== Rattus norvegicus Polymerase delta-interacting protein 2 (Poldip2) ==

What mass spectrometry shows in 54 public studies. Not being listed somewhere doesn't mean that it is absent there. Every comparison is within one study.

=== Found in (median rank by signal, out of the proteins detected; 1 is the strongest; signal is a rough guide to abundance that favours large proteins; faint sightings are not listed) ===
- atrial cardiomyocytes	#970 of 4400 (1 study)
- kidney tubules	#1200 of 5900 (1 study)
- kidney	#1400 of 6200 (4 studies, 1300 to 1500)
- RCS cells	#1000 of 3400 (1 study)
- heart left ventricle	#1100 of 3300 (4 studies, 860 to 1300)
- liver	#1200 of 3600 (8 studies, middle half 1200 to 1300)
- heart	#1400 of 4500 (6 studies, 790 to 1600)
- primitive heart tube	#1900 of 7100 (1 study)
- R28 cells	#1400 of 4200 (1 study)
- glomerulus	#1800 of 6200 (1 study)
- cardiomyocytes	#1300 of 3000 (1 study)
- oligodendrocyte precursor cells	#1400 of 3400 (1 study)
- bone marrow mesenchymal stromal cells	#2100 of 7300 (1 study)
- cortical neurons	#1700 of 4700 (1 study)
- NR8383 cells	#2000 of 6000 (1 study)
- heart primordium	#2200 of 7200 (1 study)
- skeletal muscle	#1500 of 3400 (1 study)
- cultured neuronal cells	#2100 of 6300 (1 study)
- INS-1 cells	#2000 of 5000 (1 study)
- PC12 cells	#1700 of 3600 (1 study)
- submandibular gland	#2100 of 4700 (1 study)
- primary hepatocytes	#1400 of 2200 (1 study)
- prostate	#1900 of 3900 (1 study)
- spermatids	#2000 of 4200 (1 study)
- astrocytes	#1900 of 3700 (1 study)
- spermatocytes	#2100 of 4300 (1 study)
- medial prefrontal cortex	#2200 of 4500 (1 study)
- thymus	#2000 of 3800 (1 study)
- frontal cortex	#2600 of 5800 (2 studies, 2500 to 2800)
- neurointermediate lobe of pituitary	#3000 of 7400 (2 studies, 2900 to 3100)
- testis	#2400 of 4400 (2 studies, 2100 to 2600)
- cardiac fibroblasts	#1900 of 2800 (1 study)
- INS-1E cells	#3600 of 10000 (1 study)
- Sertoli cells	#2400 of 4400 (1 study)
- hippocampus	#2800 of 5600 (5 studies, 2300 to 3100)
- lung	#3600 of 7600 (2 studies, 2900 to 4300)
- cerebral cortex	#2700 of 3900 (1 study)
- cerebellar white matter	#3200 of 4900 (1 study)
- cerebellum molecular layer	#3300 of 5100 (1 study)
- spinal cord	#4400 of 6700 (2 studies, 4300 to 4500)

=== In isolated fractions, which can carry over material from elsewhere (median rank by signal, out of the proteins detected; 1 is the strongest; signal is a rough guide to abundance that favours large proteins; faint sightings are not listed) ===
- INS-1E cells, membranes	#2300 of 9300 (1 study)

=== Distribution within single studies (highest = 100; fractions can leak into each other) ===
- kidney 100, skeletal muscle 64, testis 35, lung 27

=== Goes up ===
- 7-day myotubes vs undifferentiated myoblasts, in membrane-enriched fraction of rat L6 myoblast cell line differentiated into myotubes: 1.6× (n=3)

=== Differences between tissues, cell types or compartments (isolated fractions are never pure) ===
- cardiac fibroblasts vs cardiomyocytes, in Rattus norvegicus: 2.3× lower (n=3)
- lung vs kidney, in Rattus norvegicus: 3.9× lower (n=4)
- testis vs kidney, in Rattus norvegicus: 2.7× lower (n=4)